Title: Danio rerio ipo9 Importin 9 [A0A8M2BGJ6]

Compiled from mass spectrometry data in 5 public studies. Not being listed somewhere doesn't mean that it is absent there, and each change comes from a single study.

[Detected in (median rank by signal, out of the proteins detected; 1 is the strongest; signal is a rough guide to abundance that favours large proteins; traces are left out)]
- PAC2 cells	#710 of 6400 (1 study)
- gastrointestinal tract	#700 of 1700 (1 study)
- sperm	#1600 of 4700 (1 study)
- larva	#1900 of 6000 (1 study)
- larval trunk	#2000 of 5700 (1 study)

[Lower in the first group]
- zebrafish PAC2 embryonic cell line cultured cells; day 28 (late stationary phase) vs day 4 (early exponential phase): 2.1× (n=3)